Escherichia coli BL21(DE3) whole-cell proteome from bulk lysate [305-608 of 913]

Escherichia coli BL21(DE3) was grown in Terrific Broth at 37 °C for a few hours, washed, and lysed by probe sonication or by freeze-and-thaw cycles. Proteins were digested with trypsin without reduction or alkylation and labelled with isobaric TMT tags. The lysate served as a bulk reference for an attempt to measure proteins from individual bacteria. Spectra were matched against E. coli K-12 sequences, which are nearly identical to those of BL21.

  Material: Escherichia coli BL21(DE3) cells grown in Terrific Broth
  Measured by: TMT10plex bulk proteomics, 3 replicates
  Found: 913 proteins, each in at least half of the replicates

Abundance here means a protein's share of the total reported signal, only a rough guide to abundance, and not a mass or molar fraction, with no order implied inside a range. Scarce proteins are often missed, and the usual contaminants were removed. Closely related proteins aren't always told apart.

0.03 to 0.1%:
  accB
  acnA
  acuI
  ais
  appA
  apt
  arcB
  argC
  argD
  arnB
  aroA
  aroB
  aroG
  aroK
  aspS
  atpH
  avtA
  bfr
  bglA
  bglX
  btuE
  cadA
  can
  carA
  cdd
  cmk
  cnoX
  coaBC
  corC
  cpdB
  crl
  cspE
  csrA
  cusF
  dcp
  dcrB
  ddlA
  ddlB
  dhaL
  dkgB
  dnaJ
  dxs
  eda
  edd
  efeO
  efp
  engB
  erpA
  fabF
  fabH
  fbp
  fdoG
  fklB
  fkpB
  fldA
  flgM
  fmt
  folD
  fpr
  frmA
  frsA
  ftsY
  fur
  galP
  gatA
  gatC
  gcvH
  ghrA
  ghrB
  glk
  glmU
  gloA
  gloB
  gloC
  glpK
  glpX
  gltD
  gmk
  gnsA
  gph
  grcA
  grxB
  gstA
  hdhA
  hemC
  hflC
  hinT
  hisB
  hisF
  hpf
  hscA
  hsdR
  hslO
  hyaA
  hyaB
  hybD
  ihfB
  ilvD
  inaA
  infA
  iscA
  iscU
  kdgR
  lepA
  lexA
  ligA
  lolA
  lpp
  lptA
  lpxD
  lrp
  lysC
  malM
  manA
  manX
  map
  menB
  metH
  metJ
  mfd
  minD
  minE
  mnmA
  mnmE
  mnmG
  mprA
  mreB
  mrp
  mtnN
  mug
  mukB
  murC
  nagB
  narL
  ndh
  nemA
  nfuA
  nrdB
  nuoB
  nuoI
  nusB
  orn
  parC
  pckA
  pdxH
  pepA
  pepP
  pepQ
  pfkB
  phoP
  pliG
  potD
  ppiA
  ppiC
  ppk
  ppnN
  prc
  prfA
  prfB
  prfC
  prmA
  prmB
  proB
  proC
  proXp-y
  pspA
  pspE
  purC
  purH
  pyrB
  pyrE
  pyrF
  qorA
  queF
  raiA
  rapA
  rdgC
  rfbB
  ribA
  ribC
  rlmB
  rlmI
  rne
  rplQ
  rpmA
  rpmB
  rpmC
  rpmG
  rpoZ
  rpsK
  rpsL
  rpsP
  rpsU
  rraA
  rsuA
  sdhA
  secB
  selD
  seqA
  slyA
  sodA
  speC
  sra
  srmB
  ssb
  sseA
  stpA
  tatA
  thiI
  thyA
  topA
  trmJ
  trxB
  tusE
  tyrB
  usg
  uspD
  uvrA
  uvrB
  wecC
  wrbA
  xthA
  yaiL
  yajC
  yajL
  ybaB
  ybaK
  ybcJ
  ybeD
  ybeL
  ybeZ
  ybiS
  ybiT
  yccU
  ycdX
  yceH
  ycfH
  ycfP
  yciN
  ydbK
  ydhR
  yeeN
  yeiP
  yfcE
  yfcZ
  yfeX
  yffB
  yfgD
  yfgM
  ygiN
  yhbW
  yhhX
  yhjJ
  yiaF
  yibL
  yibN
  yidC
  yiiS
  yjaG
  yjbJ
  yjdM
  yqgE
  yqhD
  yqjD
  yrdA
  ytfP

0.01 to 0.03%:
  asd
  atpC
  damX
  dapA
  der
  dkgA
  dnaN
  eptC
  exuR
  fre
  galF
  gldA
  glpD
  gntK
  hisH
  hisI
  ispH
  manZ
  melA
  msrB
  murF
  narP
  ompF
  osmY
  pssA
  ptsN
  pyrI
  roxA
  rsfS
  udk
  wecB
  yceI
  ydcH
  yejK
  yfiF
  ygiF
  yibT
  yqjC